Title: HYOU1 (Hypoxia up-regulated 1) in Oryctolagus cuniculus [G1SLD5]

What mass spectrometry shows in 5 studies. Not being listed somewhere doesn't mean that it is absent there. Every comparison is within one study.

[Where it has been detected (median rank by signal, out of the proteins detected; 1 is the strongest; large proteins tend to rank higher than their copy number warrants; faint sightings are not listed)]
• heart left ventricle — #610 of 4300 (1 study)
• liver (Oryctolagus cuniculus with Rabbit haemorrhagic disease virus) — #320 of 1200 (1 study)
• liver — #350 of 800 (3 studies, 300 to 360)

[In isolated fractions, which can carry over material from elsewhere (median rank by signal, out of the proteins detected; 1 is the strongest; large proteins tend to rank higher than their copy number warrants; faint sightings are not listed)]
• sperm, membranes — #120 of 680 (1 study)